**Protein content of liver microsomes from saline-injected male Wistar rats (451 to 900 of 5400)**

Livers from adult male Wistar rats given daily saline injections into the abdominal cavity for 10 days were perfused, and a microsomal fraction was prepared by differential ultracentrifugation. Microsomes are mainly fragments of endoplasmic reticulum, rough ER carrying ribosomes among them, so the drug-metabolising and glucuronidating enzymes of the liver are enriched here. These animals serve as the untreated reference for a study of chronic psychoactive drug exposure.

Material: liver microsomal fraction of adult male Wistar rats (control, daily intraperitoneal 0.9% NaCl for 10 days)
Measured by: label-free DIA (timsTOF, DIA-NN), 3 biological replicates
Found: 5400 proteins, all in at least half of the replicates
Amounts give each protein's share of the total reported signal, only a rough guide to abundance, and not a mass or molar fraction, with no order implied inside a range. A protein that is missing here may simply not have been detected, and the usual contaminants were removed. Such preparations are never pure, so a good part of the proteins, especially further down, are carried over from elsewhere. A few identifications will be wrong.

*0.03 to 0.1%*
AABR07016623.1
Abcg3l1
Acaa1a
Acadl
Acox2
Actn4
Agmat
Agmo
Aifm1
Aimp2
Ak2
Akr1d1
Aldh1a1
Aldh9a1
Alyref
Ap2b1
Apob
Arl1
Atl2
Atp5me
Atp5mk
Bcap31
Bckdha
Bckdhb
Bhmt2
Bst2
Cad
Calm2
Calu
Cd81
Cenpv
Cept1
Cers2
Ces1e
Ces2e
Cesl1
Cfh
Chchd3
Clint1
Cltb
Cnpy2
Cox7a2
Csad
Cyb5b
Cyc1
Cyp2b2
Cyp2c13
Cyp2t1
Cyp39a1
Cyp4f4
Cyp7a1
Cyp8b1
Dazap1
Ddrgk1
Ddx3y
Dhcr24
Dhx30
Dhx9
Dkc1
Dnajc3
Ebp
Eef2
Eftud2
Elavl1
Emc2
Eno1-ps20
Eno3
ENSRNOG00000062487
ENSRNOG00000063333
ENSRNOG00000067654
Fabp5
Fads2
Fam120a
Fetub
Fis1
Fth1
Gnmt
Gpx1
Grn
Gsta3
Gstz1
Gyg1
Gys2
Hacl1
Hadh
Hao1
Hm13
Hnrnpl
Hnrnpm
Hnrnpul2
Hoga1
Hpd
Hspe1
Htt
Ifgga2l1
Igkvl6
Ilvbl
Iyd
Lactb2
Lamp1
Larp1
Lgals3bp
Lpgat1
Mal2
Manf
Maob
Mars1
Mccc1
Mdh1
Mdh2
Mgst3
Mtch2
Mthfd1
Myl9
Napa
Nat8
Ndufa13
Ndufa6
Ndufa9
Ndufs7
Ndufv3
Nme3
Nnt
Ogdh
Orm1
P81827 – Urinary protein 1
P83121 – Urinary protein 3
Pah
Pc
Pcbp2
Pccb
Pdia5
Pebp1
Pemt
Pgam1
Pm20d1
Pnp
Pon2
Prdx1
Prmt1
Prpf8
Psap
Psmb9
Psmc3
Psmc5
Psmc6
Psmd11
Psmd3
Psmd6
Purb
Rab10
Rab14
Rab1b
Rab5c
Rap1b
Rbmx
Rbp4
Rdh11
Rpl22
Rpl22l1
Rpl26
Rpl35a
Rps15al4
Rps20
Rps29
Rps7
Sar1a
Sar1b
Sccpdh
Scd1
Scp2
Sec22b
Sec24c
Selenbp1
Serpina3l
Sf3b1
Sf3b3
Slc10a1
Slc25a10
Slc37a4
Slc67a1
Snrpb
Snrpd2
Srsf5
Stbd1
Steap4
Stt3b
Sult1a1
Suox
Syngr2
Tardbp
Tfrc
Timm8a
Timm9
Tkfc
Tm7sf2
Tm9sf3
Tmed2
Tmsb4x
Tpm3
Trappc10
Uggt1
Upf1
Uqcr10
Vamp2
Vamp8
Vapa
Vat1
Vdac2
Vdac3
Vim
Vkorc1l1
Xdh

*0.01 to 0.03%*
A0ABK0L6V6 – Ig-like domain-containing protein
A1cf
Abcd3
Abcg3l4
Acat1
Acox1
Acp2
Acsl4
Adh5
Afg2a
Akr1a1
Akr7a3
Aldh6a1
Anxa6
Ap2a2
Ap2m1
Apoc3
Apoh
Arf1
Arf2
Arf5
Atp5mpl
Atp6v0a1
Aven
Blvrb
Bsg
C1qa
C4
C4b
Ca2
Cct3
Cct5
Cd1d
Cd302
Cdc42
Ces1c
Cisd1
Clptm1
Clta
Comtd1
Copa
Copb2
Cope
Coq8a
Coq9
Cox6a1
Cox6c2
Creld2
Crip2
Ctsa
Ctsd
Cyp2j3
Cyp3a9
Cyp4f6
Ddx21
Dhrs1
Dhtkd1
Dnaja1
Dnaja2
Dpp4
Dync1h1
Dynll2
Eef1b2
Eef1g
Efhd2
Egfr
Ehhadh
Elp3
ENSRNOG00000062976
ENSRNOG00000066380
ENSRNOG00000069209
Eprs1
Erap1
Ergic1
Erlin2
Esd
Esyt2
F2
Fads1
Fam98a
Fbl
Fdps
Fgb
Fkbp1a
Fkbp2
Fkbp8
G6pc1
Gc
Gdi2
Glg1
Gm9513
Gnai2
Gnb2
Gorasp2
Got1
Got2
Gpi
Gstt3
Gusb
Hal
Herc1
Hgfac
Hmgcr
Hnrnpa0
Hnrnpa1-ps20
Hnrnph2
Hnrnpr
Hnrnpul1
Hsd17b10
Hsd17b7
Hspa4
Hspd1
Idh1
Igh-1a
Immt
Inhca
Itpr2
Jup
Kdelr1
Kdsr
Kng1
Kng2
Krt18
Kyat3
Ldah
Lgals9
LOC100360095
Lpcat3
Lrpap1
Maoa
Mat1a
Matr3
Mccc2
Mgll
Mgst2
Mogs
Mrc1
Mrpl12
Mrps35
Msmo1
Mtarc2
Mug5
Myh9
Myl1
Ndufa12
Ndufa5
Ndufa8
Ndufb10
Ndufb4
Ndufb7
Ndufs2
Nherf1
Nit2
Nono
Nxpe4
Pcca
Pfn1
Pi4k2a
Pigr
Plg
Prdx5
Prdx6
Preb
Prkcsh
Prkra
Prodh
Prodh2
Prrc1
Psmc1
Psmc2
Psmd12
Psmd13
Psmd14
Psmd4
Psmd7
Psmd8
Psme1
Ptbp1
Pxmp2
Qars1
Rab18
Rab2a
Rab5b
Rab6a
Rbm14
Rhoa
Rps23
Rps25
Rps27
Rtn3
Ruvbl1
Sec11a
Sec14l2
Sec23a
Sec61a1
Selenof
Serpina3k
Serpinc1
Sf3b2
Slc25a11
Slc25a15
Slc25a20
Slco1a4
Snd1
Snrnp70
Snrpa
Snrpd1
Sod2
Sqle
Sqor
Srp72
Srsf4
Ssr1
St6gal1
Stard10
Stoml2
Stx12
Sult1c1
Sypl1
Tapbp
Tfr2
Tgm2
Tmem86b
Tpi1
Trap1
Trim23
Tst
Ubxn4
Ufl1
Ugt2b34l1
Uox
Uqcrh
Urah
Vamp7
Vwa8
Ywhae
Ywhaz